## Neutral lipids and ceramides in human MCF-7 breast cancer cells after 7 days of giredestrant plus palbociclib versus DMSO

MCF-7 cells are estrogen receptor-positive human breast cancer cells. They were treated for 7 days with 1 nM giredestrant, a selective estrogen receptor degrader, together with 200 nM palbociclib, a CDK4/6 inhibitor, or with DMSO vehicle. Endocrine therapy combined with CDK4/6 inhibition is standard clinical care for ER-positive breast cancer, although giredestrant itself is still investigational, and the study asks how the combination reshapes lipids that are susceptible to ferroptosis. Triacylglycerols are reported as one identified fatty acid plus the summed composition of the remaining two chains.

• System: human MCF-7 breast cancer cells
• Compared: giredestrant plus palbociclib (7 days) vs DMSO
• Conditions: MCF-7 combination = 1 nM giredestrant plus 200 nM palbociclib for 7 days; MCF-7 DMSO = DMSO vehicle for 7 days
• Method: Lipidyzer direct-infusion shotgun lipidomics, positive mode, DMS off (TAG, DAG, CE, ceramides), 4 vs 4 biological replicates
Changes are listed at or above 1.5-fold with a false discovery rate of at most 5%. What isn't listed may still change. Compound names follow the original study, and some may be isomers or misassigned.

Of 457 compounds tested, 349 were higher and 16 lower in “MCF-7 combination” than in “MCF-7 DMSO”.

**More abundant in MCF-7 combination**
• TG 20:4_36:0  23-fold, 4/4 agree
• TG 20:4_38:4  23-fold, 4/4 agree
• TG 20:4_34:0  19-fold, 4/4 agree
• TG 18:0_38:4  19-fold, 4/4 agree
• TG 20:3_34:0  18-fold, 4/4 agree
• TG 20:3_36:1  17-fold, 4/4 agree
• TG 20:4_36:3  15-fold, 4/4 agree
• TG 20:4_36:1  15-fold, 4/4 agree
• CE 24:1  15-fold, 4/4 agree
• TG 18:0_40:6  15-fold, 4/4 agree
• CE 22:5  14-fold, 4/4 agree
• TG 20:3_36:3  14-fold, 4/4 agree
• TG 20:4_32:0  14-fold, 4/4 agree
• CE 22:4  13-fold, 4/4 agree
• TG 22:5_34:0  13-fold, 4/4 agree
• TG 18:2_38:4  13-fold, 4/4 agree
• TG 20:3_32:0  13-fold, 4/4 agree
• TG 22:5_36:1  13-fold, 4/4 agree
• TG 18:0_38:5  12-fold, 4/4 agree
• TG 16:0_38:4  12-fold, 4/4 agree
• TG 18:0_36:3  12-fold, 4/4 agree
• TG 20:3_34:1  11-fold, 4/4 agree
• TG 20:4_35:1  11-fold, 4/4 agree
• TG 22:5_36:3  11-fold, 4/4 agree
• TG 22:5_32:0  11-fold, 4/4 agree
• TG 22:4_34:0  11-fold, 4/4 agree
• TG 20:4_36:4  11-fold, 4/4 agree
• TG 18:0_38:3  11-fold, 4/4 agree
• TG 20:3_38:5  10-fold, 4/4 agree
• TG 16:0_40:6  10-fold, 4/4 agree
• CE 22:1  10-fold, 4/4 agree
• TG 20:4_34:1  10-fold, 4/4 agree
• TG 16:0_38:5  9.6-fold, 4/4 agree
• TG 20:0_36:3  9.6-fold, 4/4 agree
• TG 22:5_34:1  9.1-fold, 4/4 agree
• TG 20:3_36:2  9.1-fold, 4/4 agree
• TG 18:2_34:0  9.1-fold, 4/4 agree
• TG 18:2_38:1  9-fold, 4/4 agree
• TG 18:2_36:1  8.9-fold, 4/4 agree
• TG 20:4_38:2  8.8-fold, 4/4 agree
• CE 24:0  8.8-fold, 4/4 agree
• TG 18:2_38:3  8.8-fold, 4/4 agree
• TG 18:0_36:4  8.6-fold, 4/4 agree
• TG 16:0_42:7  8.6-fold, 4/4 agree
• TG 18:1_38:4  8.6-fold, 4/4 agree
• TG 22:4_32:0  8.3-fold, 4/4 agree
• TG 18:0_34:3  8.2-fold, 4/4 agree
• TG 20:3_30:0  8.1-fold, 4/4 agree
• TG 18:2_38:5  8.1-fold, 4/4 agree
• TG 20:4_33:1  7.9-fold, 4/4 agree
• TG 16:0_40:5  7.7-fold, 4/4 agree
• TG 20:3_32:1  7.7-fold, 4/4 agree
• TG 18:0_38:6  7.7-fold, 4/4 agree
• TG 20:4_36:2  7.7-fold, 4/4 agree
• TG 20:5_32:0  7.6-fold, 4/4 agree
• TG 18:2_36:3  7.5-fold, 4/4 agree
• TG 20:5_34:0  7.5-fold, 4/4 agree
• TG 20:4_30:0  7.4-fold, 4/4 agree
• TG 20:2_36:3  7.3-fold, 4/4 agree
• TG 18:2_36:0  7.3-fold, 4/4 agree
• TG 14:0_38:4  7.3-fold, 4/4 agree
• TG 18:0_36:1  7.2-fold, 4/4 agree
• TG 16:0_38:3  7-fold, 4/4 agree
• CE 20:2  6.9-fold, 4/4 agree
• TG 18:2_32:0  6.8-fold, 4/4 agree
• TG 22:4_34:1  6.6-fold, 4/4 agree
• TG 20:1_36:4  6.6-fold, 4/4 agree
• TG 22:5_36:2  6.6-fold, 4/4 agree
• TG 20:4_32:1  6.6-fold, 4/4 agree
• TG 16:0_36:3  6.5-fold, 4/4 agree
• TG 22:5_30:0  6.4-fold, 4/4 agree
• TG 20:5_36:1  6.4-fold, 4/4 agree
• TG 20:3_34:2  6.4-fold, 4/4 agree
• TG 18:1_38:5  6.4-fold, 4/4 agree
• TG 20:2_34:0  6.4-fold, 4/4 agree
• TG 16:1_38:4  6.4-fold, 4/4 agree
• TG 16:0_36:4  6.3-fold, 4/4 agree
• TG 16:0_40:4  6.3-fold, 4/4 agree
• TG 16:0_39:1  6.2-fold, 4/4 agree
• TG 16:0_40:1  6.2-fold, 4/4 agree
• TG 18:2_35:1  6.2-fold, 4/4 agree
• TG 20:5_34:1  6.1-fold, 4/4 agree
• TG 14:0_28:0  6.1-fold, 4/4 agree
• TG 22:6_34:0  6-fold, 4/4 agree
• TG 18:0_35:1  6-fold, 4/4 agree
• TG 18:1_38:0  5.8-fold, 4/4 agree
• TG 22:6_36:1  5.8-fold, 4/4 agree
• TG 20:2_36:1  5.8-fold, 4/4 agree
• TG 22:5_32:1  5.8-fold, 4/4 agree
• CE 20:3  5.8-fold, 4/4 agree
• TG 18:2_36:4  5.8-fold, 4/4 agree
• TG 16:0_40:8  5.7-fold, 4/4 agree
• TG 16:0_38:0  5.7-fold, 4/4 agree
• TG 20:4_31:0  5.7-fold, 4/4 agree
• TG 20:3_34:3  5.7-fold, 4/4 agree
• TG 18:0_34:1  5.5-fold, 4/4 agree
• TG 14:0_38:5  5.5-fold, 4/4 agree
• TG 16:0_37:3  5.5-fold, 4/4 agree
• TG 18:2_34:1  5.5-fold, 4/4 agree
• TG 22:5_38:6  5.5-fold, 4/4 agree
• TG 20:4_34:2  5.3-fold, 4/4 agree
• TG 16:0_40:7  5.3-fold, 4/4 agree
• TG 18:1_40:4  5.3-fold, 4/4 agree
• TG 20:1_36:3  5.2-fold, 4/4 agree
• TG 18:1_40:5  5.2-fold, 4/4 agree
• TG 20:0_34:1  5.2-fold, 4/4 agree
• TG 18:1_38:3  5.2-fold, 4/4 agree
• TG 18:0_36:2  5.1-fold, 4/4 agree
• TG 18:0_33:1  5.1-fold, 4/4 agree
• TG 14:0_38:3  5-fold, 4/4 agree
• TG 18:3_36:1  5-fold, 4/4 agree
• TG 18:2_38:2  5-fold, 4/4 agree
• TG 22:4_30:0  5-fold, 4/4 agree
• TG 20:5_36:2  4.9-fold, 4/4 agree
• TG 20:0_32:0  4.9-fold, 4/4 agree
• TG 16:1_38:5  4.9-fold, 4/4 agree
• TG 18:2_37:1  4.9-fold, 4/4 agree
• TG 22:5_38:5  4.9-fold, 4/4 agree
• TG 18:0_38:2  4.9-fold, 4/4 agree
• TG 18:1_36:3  4.8-fold, 4/4 agree
• TG 22:5_34:2  4.8-fold, 4/4 agree
• TG 16:0_42:6  4.8-fold, 4/4 agree
• TG 18:1_36:4  4.8-fold, 4/4 agree
• TG 16:0_40:3  4.7-fold, 4/4 agree
• TG 16:0_36:1  4.7-fold, 4/4 agree
• TG 15:0_36:3  4.7-fold, 4/4 agree
• TG 22:4_36:2  4.7-fold, 4/4 agree
• TG 16:0_38:1  4.7-fold, 4/4 agree
• TG 20:0_36:2  4.7-fold, 4/4 agree
• TG 16:1_36:0  4.7-fold, 4/4 agree
• TG 20:2_32:0  4.6-fold, 4/4 agree
• TG 18:0_34:4  4.6-fold, 4/4 agree
• TG 16:1_40:6  4.5-fold, 4/4 agree
• TG 17:0_36:3  4.5-fold, 4/4 agree
• TG 18:2_39:1  4.5-fold, 4/4 agree
• TG 14:0_36:4  4.5-fold, 4/4 agree
• TG 18:1_40:1  4.5-fold, 4/4 agree
• TG 18:0_32:0  4.5-fold, 4/4 agree
• TG 16:0_34:3  4.4-fold, 4/4 agree
• TG 18:2_40:8  4.4-fold, 4/4 agree
• TG 16:0_38:6  4.3-fold, 4/4 agree
• TG 22:6_32:0  4.3-fold, 4/4 agree
• TG 18:2_33:1  4.2-fold, 4/4 agree
• TG 18:2_36:2  4.2-fold, 4/4 agree
• TG 17:0_36:1  4.2-fold, 4/4 agree
• TG 14:0_36:3  4.2-fold, 4/4 agree
• TG 18:2_38:8  4.2-fold, 4/4 agree
• TG 16:0_37:4  4.1-fold, 4/4 agree
• TG 18:1_37:3  4.1-fold, 4/4 agree
• TG 16:0_35:1  4.1-fold, 4/4 agree
• TG 20:3_36:4  4.1-fold, 4/4 agree
• TG 18:2_37:2  4.1-fold, 4/4 agree
• TG 14:0_30:0  4-fold, 4/4 agree
• TG 18:0_34:2  4-fold, 4/4 agree
• TG 18:0_31:0  4-fold, 4/4 agree
• TG 18:0_32:1  4-fold, 4/4 agree
• TG 16:1_36:4  4-fold, 4/4 agree
• TG 18:1_34:0  4-fold, 4/4 agree
• TG 18:2_30:0  4-fold, 4/4 agree
• TG 14:0_36:0  3.9-fold, 4/4 agree
• TG 16:0_37:1  3.9-fold, 4/4 agree
• TG 18:1_36:1  3.9-fold, 4/4 agree
• TG 18:0_36:5  3.9-fold, 4/4 agree
• TG 16:0_34:0  3.9-fold, 4/4 agree
• TG 16:1_38:3  3.9-fold, 4/4 agree
• TG 16:0_28:0  3.9-fold, 4/4 agree
• TG 18:0_28:0  3.9-fold, 4/4 agree
• CE 20:1  3.9-fold, 4/4 agree
• TG 22:4_32:1  3.8-fold, 4/4 agree
• TG 22:6_34:1  3.8-fold, 4/4 agree
• TG 20:2_34:1  3.8-fold, 4/4 agree
• TG 17:0_36:4  3.8-fold, 4/4 agree
• TG 18:1_36:0  3.7-fold, 4/4 agree
• TG 20:5_32:1  3.7-fold, 4/4 agree
• TG 18:0_30:0  3.7-fold, 4/4 agree
• TG 18:1_37:4  3.7-fold, 4/4 agree
• TG 15:0_34:0  3.7-fold, 4/4 agree
• TG 18:0_33:0  3.7-fold, 4/4 agree
• TG 15:0_36:1  3.7-fold, 4/4 agree
• TG 22:5_34:3  3.6-fold, 4/4 agree
• TG 20:0_32:1  3.6-fold, 4/4 agree
• TG 16:1_34:0  3.6-fold, 4/4 agree
• TG 14:0_38:6  3.6-fold, 4/4 agree
• TG 18:2_32:1  3.5-fold, 4/4 agree
• TG 12:0_36:1  3.5-fold, 4/4 agree
• TG 20:0_34:2  3.5-fold, 4/4 agree
• TG 18:3_34:1  3.5-fold, 4/4 agree
• TG 16:0_34:1  3.5-fold, 4/4 agree
• TG 20:1_34:0  3.5-fold, 4/4 agree
• TG 16:0_40:2  3.4-fold, 4/4 agree
• TG 16:0_37:2  3.4-fold, 4/4 agree
• TG 16:0_35:2  3.4-fold, 4/4 agree
• TG 20:1_36:1  3.4-fold, 4/4 agree
• TG 20:5_34:2  3.4-fold, 4/4 agree
• TG 16:0_33:1  3.4-fold, 4/4 agree
• CE 14:1  3.4-fold, 4/4 agree
• TG 16:0_32:0  3.4-fold, 4/4 agree
• TG 18:2_28:0  3.4-fold, 4/4 agree
• TG 18:0_32:2  3.4-fold, 4/4 agree
• TG 18:2_35:2  3.3-fold, 4/4 agree
• TG 22:4_34:2  3.3-fold, 4/4 agree
• TG 20:2_36:2  3.3-fold, 4/4 agree
• TG 16:1_36:3  3.3-fold, 4/4 agree
• TG 22:6_33:1  3.2-fold, 4/4 agree
• TG 20:1_34:3  3.2-fold, 4/4 agree
• TG 16:0_33:0  3.2-fold, 4/4 agree
• TG 18:0_32:3  3.2-fold, 4/4 agree
• TG 16:1_38:6  3.1-fold, 4/4 agree
• TG 18:1_35:1  3.1-fold, 4/4 agree
• TG 14:0_36:1  3.1-fold, 4/4 agree
• TG 14:0_34:0  3.1-fold, 4/4 agree
• TG 18:1_34:3  3.1-fold, 4/4 agree
• TG 22:6_36:2  3.1-fold, 4/4 agree
• TG 12:0_34:0  3-fold, 4/4 agree
• TG 14:0_32:1  3-fold, 4/4 agree
• TG 20:0_32:2  3-fold, 4/4 agree
• TG 18:0_30:1  3-fold, 4/4 agree
• TG 18:1_32:0  3-fold, 4/4 agree
• TG 14:0_36:5  3-fold, 4/4 agree
• TG 16:0_36:2  3-fold, 4/4 agree
• CE 18:0  3-fold, 4/4 agree
• TG 14:0_34:3  3-fold, 4/4 agree
• TG 20:2_36:4  3-fold, 4/4 agree
• TG 14:1_34:0  3-fold, 4/4 agree
• TG 17:0_34:0  3-fold, 4/4 agree
• TG 18:2_34:2  2.9-fold, 4/4 agree
• TG 14:0_32:0  2.9-fold, 4/4 agree
• TG 16:0_38:2  2.9-fold, 4/4 agree
• TG 15:0_34:1  2.9-fold, 4/4 agree
• TG 22:6_30:0  2.9-fold, 4/4 agree
• Cer 18:0;O2/22:1  2.9-fold, 4/4 agree
• TG 16:1_36:1  2.8-fold, 4/4 agree
• TG 18:1_28:0  2.8-fold, 4/4 agree
• Cer 18:0;O2/24:0  2.8-fold, 4/4 agree
• TG 18:3_36:2  2.7-fold, 4/4 agree
• TG 20:2_32:1  2.7-fold, 4/4 agree
• TG 16:1_32:0  2.7-fold, 4/4 agree
• TG 16:0_33:2  2.7-fold, 4/4 agree
• TG 18:1_37:2  2.7-fold, 4/4 agree
• TG 18:1_33:0  2.6-fold, 4/4 agree
• TG 16:0_30:0  2.6-fold, 4/4 agree
• TG 16:1_36:7  2.6-fold, 4/4 agree
• TG 18:1_34:4  2.6-fold, 4/4 agree
• CE 14:0  2.6-fold, 4/4 agree
• TG 16:0_31:1  2.6-fold, 4/4 agree
• TG 18:1_31:0  2.6-fold, 4/4 agree
• TG 18:1_34:1  2.6-fold, 4/4 agree
• TG 15:0_32:1  2.6-fold, 4/4 agree
• TG 18:1_33:1  2.6-fold, 4/4 agree
• Cer 18:0;O2/22:0  2.6-fold, 4/4 agree
• TG 14:0_26:0  2.6-fold, 4/4 agree
• TG 15:0_36:2  2.6-fold, 4/4 agree
• TG 14:0_35:1  2.5-fold, 4/4 agree
• TG 14:0_33:0  2.5-fold, 4/4 agree
• TG 12:0_32:0  2.5-fold, 4/4 agree
• TG 16:0_32:1  2.5-fold, 4/4 agree
• TG 20:1_32:0  2.4-fold, 4/4 agree
• TG 18:2_31:0  2.4-fold, 4/4 agree
• TG 20:2_30:0  2.4-fold, 4/4 agree
• TG 20:2_34:2  2.4-fold, 4/4 agree
• TG 16:0_34:2  2.4-fold, 4/4 agree
• TG 17:0_34:3  2.4-fold, 4/4 agree
• TG 20:1_34:1  2.4-fold, 4/4 agree
• TG 18:1_40:2  2.4-fold, 4/4 agree
• TG 16:1_34:3  2.4-fold, 4/4 agree
• TG 15:0_34:2  2.3-fold, 4/4 agree
• TG 14:0_33:1  2.3-fold, 4/4 agree
• TG 14:1_32:0  2.3-fold, 4/4 agree
• TG 16:0_36:0  2.3-fold, 4/4 agree
• CE 22:2  2.3-fold, 4/4 agree
• TG 14:0_34:1  2.3-fold, 4/4 agree
• TG 17:0_36:2  2.3-fold, 4/4 agree
• CE 22:6  2.3-fold, 4/4 agree
• TG 17:0_32:0  2.2-fold, 4/4 agree
• TG 22:5_36:4  2.2-fold, 4/4 agree
• Cer 18:1;O2/24:0  2.2-fold, 4/4 agree
• TG 16:0_31:0  2.2-fold, 4/4 agree
• TG 16:1_35:1  2.2-fold, 4/4 agree
• TG 18:0_28:1  2.2-fold, 4/4 agree
• TG 18:2_30:1  2.2-fold, 4/4 agree
• TG 22:6_32:1  2.2-fold, 4/4 agree
• Cer 18:1;O2/22:0  2.2-fold, 4/4 agree
• TG 18:0_30:2  2.2-fold, 4/4 agree
• TG 18:0_34:0  2.2-fold, 4/4 agree
• DG 16:0_20:3  2.2-fold, 4/4 agree
• TG 14:0_31:0  2.2-fold, 4/4 agree
• TG 12:0_36:4  2.2-fold, 4/4 agree
• CE 18:1  2.1-fold, 4/4 agree
• TG 17:0_34:1  2.1-fold, 4/4 agree
• TG 18:1_30:0  2.1-fold, 4/4 agree
• TG 12:0_34:1  2.1-fold, 4/4 agree
• TG 14:1_36:3  2.1-fold, 4/4 agree
• TG 16:0_32:3  2.1-fold, 4/4 agree
• TG 16:0_26:0  2.1-fold, 4/4 agree
• TG 14:1_36:1  2.1-fold, 4/4 agree
• TG 18:1_36:2  2-fold, 4/4 agree
• TG 12:0_30:0  2-fold, 4/4 agree
• TG 14:0_34:4  2-fold, 4/4 agree
• TG 16:1_34:1  2-fold, 4/4 agree
• CE 20:5  2-fold, 4/4 agree
• TG 18:1_38:2  2-fold, 4/4 agree
• TG 15:0_30:0  2-fold, 4/4 agree
• TG 22:6_34:2  2-fold, 4/4 agree
• TG 15:0_32:0  2-fold, 4/4 agree
• TG 16:0_32:2  2-fold, 4/4 agree
• TG 20:1_36:2  2-fold, 4/4 agree
• TG 16:0_30:1  1.9-fold, 4/4 agree
• TG 16:0_29:0  1.9-fold, 4/4 agree
• TG 12:0_32:1  1.9-fold, 4/4 agree
• TG 14:0_35:2  1.9-fold, 4/4 agree
• TG 16:1_33:0  1.9-fold, 4/4 agree
• TG 14:0_38:2  1.9-fold, 4/4 agree
• Hex2Cer 24:0  1.9-fold, 4/4 agree
• TG 15:0_36:4  1.9-fold, 4/4 agree
• TG 16:0_28:1  1.9-fold, 4/4 agree
• TG 18:2_31:1  1.9-fold, 4/4 agree
• TG 16:1_35:3  1.9-fold, 4/4 agree
• DG 18:1_20:3  1.9-fold, 4/4 agree
• TG 14:0_36:2  1.8-fold, 4/4 agree
• DG 18:0_18:2  1.8-fold, 4/4 agree
• TG 18:1_29:0  1.8-fold, 4/4 agree
• TG 16:0_29:1  1.8-fold, 4/4 agree
• Cer 18:1;O2/20:0  1.8-fold, 4/4 agree
• TG 16:1_30:0  1.8-fold, 4/4 agree
• TG 18:1_31:1  1.8-fold, 4/4 agree
• TG 16:0_26:1  1.8-fold, 4/4 agree
• CE 20:4  1.8-fold, 4/4 agree
• TG 20:1_30:0  1.7-fold, 4/4 agree
• DG 20:0_20:0  1.7-fold, 4/4 agree
• TG 18:1_32:1  1.7-fold, 4/4 agree
• DG 16:0_20:4  1.7-fold, 4/4 agree
• TG 16:1_28:0  1.7-fold, 4/4 agree
• DG 16:0_22:5  1.7-fold, 4/4 agree
• TG 18:2_32:2  1.7-fold, 4/4 agree
• HexCer with a 24:0 acyl chain  1.7-fold, 4/4 agree
• Cer 18:0;O2/24:1  1.7-fold, 4/4 agree
• TG 15:0_32:2  1.7-fold, 4/4 agree
• TG 14:1_34:1  1.7-fold, 4/4 agree
• TG 20:1_32:1  1.6-fold, 4/4 agree
• TG 14:0_33:2  1.6-fold, 4/4 agree
• Cer 18:1;O2/18:0  1.6-fold, 4/4 agree
• TG 16:1_35:2  1.6-fold, 4/4 agree
• TG 18:2_33:2  1.6-fold, 4/4 agree
• TG 18:1_34:6  1.6-fold, 4/4 agree
• Cer 18:0;O2/16:0  1.6-fold, 4/4 agree
• TG 14:1_30:0  1.5-fold, 4/4 agree
• TG 14:0_30:1  1.5-fold, 4/4 agree
• TG 12:0_36:2  1.5-fold, 4/4 agree
• CE 16:0  1.5-fold, 4/4 agree

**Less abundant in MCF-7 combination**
• DG 16:1_18:1  3.8-fold, 4/4 agree
• DG 16:1_16:1  3.7-fold, 4/4 agree
• TG 18:2_33:3  2.9-fold, 4/4 agree
• DG 14:0_16:1  2.8-fold, 4/4 agree
• DG 14:1_18:1  2.5-fold, 4/4 agree
• HexCer with a 26:1 acyl chain  2.4-fold, 4/4 agree
• DG 16:0_16:1  2.3-fold, 4/4 agree
• HexCer 18:1;O2/14:0  2.1-fold, 4/4 agree
• DG 18:1_18:1  2-fold, 4/4 agree
• Cer 18:1;O2/26:1  1.9-fold, 4/4 agree
• DG 18:1_20:1  1.9-fold, 4/4 agree
• TG 18:1_28:2  1.8-fold, 4/4 agree
• HexCer with a 22:1 acyl chain  1.7-fold, 4/4 agree
• DG 16:0_18:1  1.6-fold, 4/4 agree
• TG 16:1_28:1  1.6-fold, 4/4 agree
• DG 16:1_18:0  1.6-fold, 4/4 agree

Triacylglycerols carrying arachidonate (20:4), 20:3 or 22:5 rise ten- to over twenty-fold. Cholesteryl esters of 22:5, 22:4 and 24:1 climb about fourteen-fold. Diacylglycerols with palmitoleate (16:1) or oleate (18:1) fall about 1.6- to four-fold, consistent with a move from monounsaturated toward polyunsaturated acyl chains.